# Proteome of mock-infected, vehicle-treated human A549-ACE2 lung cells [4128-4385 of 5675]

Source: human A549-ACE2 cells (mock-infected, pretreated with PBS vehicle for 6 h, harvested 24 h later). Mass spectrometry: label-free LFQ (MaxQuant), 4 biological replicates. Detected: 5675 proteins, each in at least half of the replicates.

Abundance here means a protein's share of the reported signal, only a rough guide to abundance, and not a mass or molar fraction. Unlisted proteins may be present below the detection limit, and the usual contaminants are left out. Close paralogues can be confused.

rank,gene,description,abundance (ppm),seen_in
4128,RNF25,E3 ubiquitin-protein ligase RNF25,21,4/4
4129,MNAT1,CDK-activating kinase assembly factor MAT1,21,4/4
4130,COG6,Conserved oligomeric Golgi complex subunit 6,21,4/4
4131,NOMO1,BOS complex subunit NOMO1,21,4/4
4132,BAZ2A,Bromodomain adjacent to zinc finger domain protein 2A,21,4/4
4133,GGA2,ADP-ribosylation factor-binding protein GGA2,21,4/4
4134,MTMR1,Phosphatidylinositol-3-phosphate phosphatase MTMR1,21,4/4
4135,TBC1D23,TBC1 domain family member 23,21,4/4
4136,TRIM56,E3 ubiquitin-protein ligase TRIM56,21,4/4
4137,SYNRG,Synergin gamma,21,4/4
4138,CDK9,Cyclin-dependent kinase 9,21,4/4
4139,CDC37L1,Hsp90 co-chaperone Cdc37-like 1,21,4/4
4140,TEFM,"Transcription elongation factor, mitochondrial",21,4/4
4141,MMTAG2,Multiple myeloma tumor-associated protein 2,21,4/4
4142,RPP38,Ribonuclease P protein subunit p38,21,4/4
4143,GCSH,"Glycine cleavage system H protein, mitochondrial",21,4/4
4144,PHC3,Polyhomeotic-like protein 3,21,4/4
4145,EMC4,ER membrane protein complex subunit 4,21,4/4
4146,ZC3H11A,Zinc finger CCCH domain-containing protein 11A,21,4/4
4147,PTGFRN,Prostaglandin F2 receptor negative regulator,21,4/4
4148,UBE4A,Ubiquitin conjugation factor E4 A,21,4/4
4149,EZH2,Histone-lysine N-methyltransferase EZH2,21,4/4
4150,NCOA3,Nuclear receptor coactivator 3,21,4/4
4151,CDC42SE2,CDC42 small effector protein 2,21,4/4
4152,STK3,Serine/threonine-protein kinase 3,21,3/4
4153,QSER1,Glutamine and serine-rich protein 1,21,4/4
4154,LGALS3BP,Galectin-3-binding protein,21,4/4
4155,SGTB,Small glutamine-rich tetratricopeptide repeat-containing protein beta,21,4/4
4156,RCOR1,REST corepressor 1,21,4/4
4157,MTFR1,Mitochondrial fission regulator 1,21,4/4
4158,STARD3NL,STARD3 N-terminal-like protein,21,4/4
4159,AMPD2,AMP deaminase 2,21,4/4
4160,TPRKB,EKC/KEOPS complex subunit TPRKB,21,4/4
4161,EXOC6B,Exocyst complex component 6B,21,4/4
4162,FMNL2,Formin-like protein 2,21,4/4
4163,RELCH,RAB11-binding protein RELCH,21,4/4
4164,LDAH,Lipid droplet-associated hydrolase,21,4/4
4165,CDC16,Cell division cycle protein 16 homolog,21,4/4
4166,DNAJB4,DnaJ homolog subfamily B member 4,21,4/4
4167,UNC119B,Protein unc-119 homolog B,21,4/4
4168,TUBGCP3,Gamma-tubulin complex component 3,21,4/4
4169,KCTD5,BTB/POZ domain-containing protein KCTD5,21,4/4
4170,TMEM38B,Trimeric intracellular cation channel type B,21,2/4
4171,CSNK1G1,Casein kinase I isoform gamma-1,21,4/4
4172,WRAP53,Telomerase Cajal body protein 1,21,4/4
4173,MMUT,"Methylmalonyl-CoA mutase, mitochondrial",21,4/4
4174,APAF1,Apoptotic protease-activating factor 1,21,3/4
4175,SRPRA,Signal recognition particle receptor subunit alpha,21,4/4
4176,VEZT,Vezatin,21,4/4
4177,BAG1,BAG family molecular chaperone regulator 1,21,4/4
4178,GPR108,Protein GPR108,21,4/4
4179,LTN1,E3 ubiquitin-protein ligase listerin,21,4/4
4180,VCPIP1,Deubiquitinating protein VCPIP1,21,4/4
4181,FN3K,Fructosamine-3-kinase,21,4/4
4182,AIDA,"Axin interactor, dorsalization-associated protein",21,4/4
4183,TLK2,Serine/threonine-protein kinase tousled-like 2,21,4/4
4184,SLC30A6,Zinc transporter 6,21,4/4
4185,INPP5K,Inositol polyphosphate 5-phosphatase K,21,4/4
4186,DDX50,ATP-dependent RNA helicase DDX50,21,4/4
4187,KDM2A,Lysine-specific demethylase 2A,21,4/4
4188,RPP25L,Ribonuclease P protein subunit p25-like protein,21,4/4
4189,ARRB2,Beta-arrestin-2,21,4/4
4190,ZC2HC1A,Zinc finger C2HC domain-containing protein 1A,21,4/4
4191,NSMCE1,Non-structural maintenance of chromosomes element 1 homolog,21,4/4
4192,SDE2,Splicing regulator SDE2,21,4/4
4193,EHMT1,Histone-lysine N-methyltransferase EHMT1,21,4/4
4194,MTIF2,"Translation initiation factor IF-2, mitochondrial",21,4/4
4195,NBN,Nibrin,21,4/4
4196,GSDMD,Gasdermin-D,21,4/4
4197,RAP2C,Ras-related protein Rap-2c,21,4/4
4198,NCAPD3,Condensin-2 complex subunit D3,21,4/4
4199,DDX31,ATP-dependent DNA helicase DDX31,21,4/4
4200,RAVER2,Ribonucleoprotein PTB-binding 2,21,4/4
4201,FAM20B,Glycosaminoglycan xylosylkinase,21,4/4
4202,TLE5,TLE family member 5,21,3/4
4203,GGA1,ADP-ribosylation factor-binding protein GGA1,21,4/4
4204,CDCA5,Sororin,21,4/4
4205,NUSAP1,Nucleolar and spindle-associated protein 1,21,4/4
4206,CHAMP1,Chromosome alignment-maintaining phosphoprotein 1,21,4/4
4207,PDLIM2,PDZ and LIM domain protein 2,21,4/4
4208,NELFE,Negative elongation factor E,20,4/4
4209,NFYA,Nuclear transcription factor Y subunit alpha,20,4/4
4210,MED14,Mediator of RNA polymerase II transcription subunit 14,20,4/4
4211,SIRT3,"NAD-dependent protein deacetylase sirtuin-3, mitochondrial",20,4/4
4212,ELP2,Elongator complex protein 2,20,4/4
4213,SAP30BP,SAP30-binding protein,20,4/4
4214,SAP130,Histone deacetylase complex subunit SAP130,20,4/4
4215,TTYH3,Protein tweety homolog 3,20,4/4
4216,DDX49,Probable ATP-dependent RNA helicase DDX49,20,4/4
4217,PTP4A1,Protein tyrosine phosphatase type IVA 1,20,4/4
4218,MSH3,DNA mismatch repair protein Msh3,20,4/4
4219,ARHGAP26,Rho GTPase-activating protein 26,20,4/4
4220,DRAP1,Dr1-associated corepressor,20,4/4
4221,FGFR4,Fibroblast growth factor receptor 4,20,3/4
4222,DPYSL3,Dihydropyrimidinase-related protein 3,20,4/4
4223,NFX1,Transcriptional repressor NF-X1,20,4/4
4224,COG5,Conserved oligomeric Golgi complex subunit 5,20,4/4
4225,HEATR5A,HEAT repeat-containing protein 5A,20,4/4
4226,LLPH,Protein LLP homolog,20,2/4
4227,CCNL1,Cyclin-L1,20,4/4
4228,DPP8,Dipeptidyl peptidase 8,20,2/4
4229,RGPD3/RGPD4,RanBP2-like and GRIP domain-containing protein 3,20,4/4
4230,PTGR2,Prostaglandin reductase 2,20,4/4
4231,SLC38A10,Solute carrier family 38 member 10,20,4/4
4232,RABAC1,Prenylated Rab acceptor protein 1,20,4/4
4233,VAV2,Guanine nucleotide exchange factor VAV2,20,4/4
4234,SNF8,Vacuolar-sorting protein SNF8,20,4/4
4235,VPS18,Vacuolar protein sorting-associated protein 18 homolog,20,4/4
4236,GALNT10,Polypeptide N-acetylgalactosaminyltransferase 10,20,4/4
4237,MED27,Mediator of RNA polymerase II transcription subunit 27,20,4/4
4238,NFXL1,NF-X1-type zinc finger protein NFXL1,20,4/4
4239,TUSC3,Dolichyl-diphosphooligosaccharide--protein glycosyltransferase subunit TUSC3,20,4/4
4240,CA2,Carbonic anhydrase 2,20,4/4
4241,TSC22D1,TSC22 domain family protein 1,20,3/4
4242,MICU2,"Calcium uptake protein 2, mitochondrial",20,4/4
4243,FAF1,FAS-associated factor 1,20,4/4
4244,RP2,Protein XRP2,20,4/4
4245,CAMK2G,Calcium/calmodulin-dependent protein kinase type II subunit gamma,20,4/4
4246,AURKA,Aurora kinase A,20,4/4
4247,SUGP2,SURP and G-patch domain-containing protein 2,20,4/4
4248,PJA2,E3 ubiquitin-protein ligase Praja-2,20,4/4
4249,MED12,Mediator of RNA polymerase II transcription subunit 12,20,4/4
4250,CHM,Rab proteins geranylgeranyltransferase component A 1,20,4/4
4251,YEATS4,YEATS domain-containing protein 4,20,4/4
4252,SIRT5,"NAD-dependent protein deacylase sirtuin-5, mitochondrial",20,4/4
4253,WDR62,WD repeat-containing protein 62,20,4/4
4254,ZC3H8,Zinc finger CCCH domain-containing protein 8,20,4/4
4255,SRPK2,SRSF protein kinase 2,20,4/4
4256,ASAP2,"Arf-GAP with SH3 domain, ANK repeat and PH domain-containing protein 2",20,3/4
4257,EML2,Echinoderm microtubule-associated protein-like 2,20,4/4
4258,ISYNA1,Inositol-3-phosphate synthase 1,20,4/4
4259,COG7,Conserved oligomeric Golgi complex subunit 7,20,4/4
4260,GALNT14,Polypeptide N-acetylgalactosaminyltransferase 14,20,4/4
4261,SHCBP1,SHC SH2 domain-binding protein 1,20,4/4
4262,MYRF,Myelin regulatory factor,20,4/4
4263,GPRIN2,G protein-regulated inducer of neurite outgrowth 2,20,3/4
4264,TTC19,"Tetratricopeptide repeat protein 19, mitochondrial",20,4/4
4265,RIOK3,Serine/threonine-protein kinase RIO3,20,4/4
4266,EPS15,Epidermal growth factor receptor substrate 15,20,4/4
4267,ATG7,Ubiquitin-like modifier-activating enzyme ATG7,20,4/4
4268,SNX15,Sorting nexin-15,20,4/4
4269,DCK,Deoxycytidine kinase,20,4/4
4270,IRAK1,Interleukin-1 receptor-associated kinase 1,20,4/4
4271,TTK,Dual specificity protein kinase TTK,20,4/4
4272,AMDHD2,N-acetylglucosamine-6-phosphate deacetylase,20,4/4
4273,COQ7,"NADPH-dependent 3-demethoxyubiquinone 3-hydroxylase, mitochondrial",20,4/4
4274,HEATR5B,HEAT repeat-containing protein 5B,20,4/4
4275,TCF20,Transcription factor 20,20,4/4
4276,SSNA1,Microtubule nucleation factor SSNA1,20,4/4
4277,NCDN,Neurochondrin,20,4/4
4278,CAMSAP1,Calmodulin-regulated spectrin-associated protein 1,20,4/4
4279,TCF12,Transcription factor 12,20,4/4
4280,BAIAP2,BAR/IMD domain-containing adapter protein 2,20,4/4
4281,PLEKHG3,Pleckstrin homology domain-containing family G member 3,20,4/4
4282,WDR13,WD repeat-containing protein 13,20,4/4
4283,ASF1B,Histone chaperone ASF1B,19,4/4
4284,VMA22,Vacuolar ATPase assembly protein VMA22,19,4/4
4285,DDAH1,"N(G),N(G)-dimethylarginine dimethylaminohydrolase 1",19,4/4
4286,EEFSEC,Selenocysteine-specific elongation factor,19,4/4
4287,SLC9A6,Sodium/hydrogen exchanger 6,19,4/4
4288,APOBEC3B,DNA dC->dU-editing enzyme APOBEC-3B,19,4/4
4289,TRIM26,Tripartite motif-containing protein 26,19,4/4
4290,ANAPC2,Anaphase-promoting complex subunit 2,19,4/4
4291,SETD2,Histone-lysine N-methyltransferase SETD2,19,3/4
4292,PREPL,Prolyl endopeptidase-like,19,4/4
4293,NDUFB6,NADH dehydrogenase [ubiquinone] 1 beta subcomplex subunit 6,19,2/4
4294,CHAF1A,Chromatin assembly factor 1 subunit A,19,4/4
4295,CDK5,Cyclin-dependent kinase 5,19,4/4
4296,MOCS2,Molybdopterin synthase catalytic subunit,19,4/4
4297,SURF2,Surfeit locus protein 2,19,4/4
4298,GFPT2,Glutamine--fructose-6-phosphate aminotransferase [isomerizing] 2,19,4/4
4299,MED25,Mediator of RNA polymerase II transcription subunit 25,19,4/4
4300,USP36,Ubiquitin carboxyl-terminal hydrolase 36,19,4/4
4301,ARNT,Aryl hydrocarbon receptor nuclear translocator,19,4/4
4302,TOR1A,Torsin-1A,19,4/4
4303,NT5DC3,5'-nucleotidase domain-containing protein 3,19,4/4
4304,CCDC88A,Girdin,19,4/4
4305,TRAPPC12,Trafficking protein particle complex subunit 12,19,4/4
4306,LARS2,"Leucine--tRNA ligase, mitochondrial",19,4/4
4307,MT-CYB,Cytochrome b,19,4/4
4308,PPP2R1B,Serine/threonine-protein phosphatase 2A 65 kDa regulatory subunit A beta isoform,19,4/4
4309,TYMP,Thymidine phosphorylase,19,3/4
4310,MAP4K5,Mitogen-activated protein kinase kinase kinase kinase 5,19,4/4
4311,NSUN4,5-cytosine rRNA methyltransferase NSUN4,19,4/4
4312,ANKRD16,Ankyrin repeat domain-containing protein 16,19,4/4
4313,ABCB7,"Iron-sulfur clusters transporter ABCB7, mitochondrial",19,4/4
4314,ZFP36L2,mRNA decay activator protein ZFP36L2,19,4/4
4315,ZNF622,Cytoplasmic 60S subunit biogenesis factor ZNF622,19,4/4
4316,MPHOSPH6,M-phase phosphoprotein 6,19,4/4
4317,MRC2,C-type mannose receptor 2,19,4/4
4318,PHRF1,PHD and RING finger domain-containing protein 1,19,4/4
4319,HSPA13,Heat shock 70 kDa protein 13,19,4/4
4320,NCOR1,Nuclear receptor corepressor 1,19,4/4
4321,MYD88,Myeloid differentiation primary response protein MyD88,19,4/4
4322,TERF2,Telomeric repeat-binding factor 2,19,4/4
4323,EAPP,E2F-associated phosphoprotein,19,4/4
4324,ALG3,"Dol-P-Man:Man(5)GlcNAc(2)-PP-Dol alpha-1,3-mannosyltransferase",19,4/4
4325,GADD45GIP1,Large ribosomal subunit protein mL64,19,4/4
4326,Mgu,Uroporphyrinogen-III synthase,19,3/4
4327,BORCS6,BLOC-1-related complex subunit 6,19,4/4
4328,CBS,Cystathionine beta-synthase,19,4/4
4329,NOTCH2,Neurogenic locus notch homolog protein 2,19,4/4
4330,LYPLAL1,Lysophospholipase-like protein 1,19,4/4
4331,MECP2,Methyl-CpG-binding protein 2,19,3/4
4332,PLAUR,Urokinase plasminogen activator surface receptor,19,3/4
4333,TMEM115,Transmembrane protein 115,19,4/4
4334,NT5C3B,7-methylguanosine phosphate-specific 5'-nucleotidase,19,4/4
4335,SRGAP2,SLIT-ROBO Rho GTPase-activating protein 2,19,4/4
4336,CHCHD1,Small ribosomal subunit protein mS37,19,4/4
4337,HAUS2,HAUS augmin-like complex subunit 2,19,4/4
4338,RBM33,RNA-binding protein 33,19,4/4
4339,FAM83G,Protein FAM83G,19,4/4
4340,ANAPC5,Anaphase-promoting complex subunit 5,19,4/4
4341,B4GALT5,"Beta-1,4-galactosyltransferase 5",19,4/4
4342,FERMT1,Fermitin family homolog 1,19,4/4
4343,RPTOR,Regulatory-associated protein of mTOR,19,4/4
4344,THG1L,Probable tRNA(His) guanylyltransferase,19,4/4
4345,USP28,Ubiquitin carboxyl-terminal hydrolase 28,19,3/4
4346,ATG12,Ubiquitin-like protein ATG12,19,4/4
4347,NFAT5,Nuclear factor of activated T-cells 5,19,4/4
4348,PLEKHA5,Pleckstrin homology domain-containing family A member 5,19,3/4
4349,CD47,Leukocyte surface antigen CD47,19,2/4
4350,NSD2,Histone-lysine N-methyltransferase NSD2,19,4/4
4351,ARHGAP5,Rho GTPase-activating protein 5,19,4/4
4352,Q6ZSR9,Uncharacterized protein FLJ45252,19,4/4
4353,COL18A1,Collagen alpha-1(XVIII) chain,19,4/4
4354,KIAA1671,Uncharacterized protein KIAA1671,19,4/4
4355,ZMIZ2/ZMIZ1,Zinc finger MIZ domain-containing protein 2,19,4/4
4356,ATF2,Cyclic AMP-dependent transcription factor ATF-2,19,4/4
4357,NAA30,N-alpha-acetyltransferase 30,18,4/4
4358,ABTB3,Ankyrin repeat- and BTB/POZ domain-containing protein 3,18,4/4
4359,ZMYM3,Zinc finger MYM-type protein 3,18,4/4
4360,CPNE2,Copine-2,18,4/4
4361,ZMYM2,Zinc finger MYM-type protein 2,18,4/4
4362,GRAMD1B,Protein Aster-B,18,4/4
4363,LTV1,Protein LTV1 homolog,18,4/4
4364,RFX1,MHC class II regulatory factor RFX1,18,4/4
4365,PPIC,Peptidyl-prolyl cis-trans isomerase C,18,4/4
4366,AKAP10,"A-kinase anchor protein 10, mitochondrial",18,4/4
4367,DCAF1,DDB1- and CUL4-associated factor 1,18,4/4
4368,CMTR1,Cap-specific mRNA (nucleoside-2'-O-)-methyltransferase 1,18,4/4
4369,TCAF1,TRPM8 channel-associated factor 1,18,4/4
4370,ERAP1,Endoplasmic reticulum aminopeptidase 1,18,4/4
4371,FAM120C,Constitutive coactivator of PPAR-gamma-like protein 2,18,4/4
4372,RCCD1,RCC1 domain-containing protein 1,18,4/4
4373,EPM2AIP1,EPM2A-interacting protein 1,18,4/4
4374,TOX4,TOX high mobility group box family member 4,18,4/4
4375,AFTPH,Aftiphilin,18,4/4
4376,RALGAPB,Ral GTPase-activating protein subunit beta,18,4/4
4377,FOCAD,Focadhesin,18,4/4
4378,APTX,Aprataxin,18,4/4
4379,MPDZ,Multiple PDZ domain protein,18,4/4
4380,ATXN7L3B,Ataxin-7-like protein 3B,18,4/4
4381,PCCA,"Propionyl-CoA carboxylase alpha chain, mitochondrial",18,4/4
4382,C12orf57,Protein C10,18,4/4
4383,NUDT16L1,Tudor-interacting repair regulator protein,18,4/4
4384,YIPF3,Protein YIPF3,18,4/4
4385,TARBP2,RISC-loading complex subunit TARBP2,18,4/4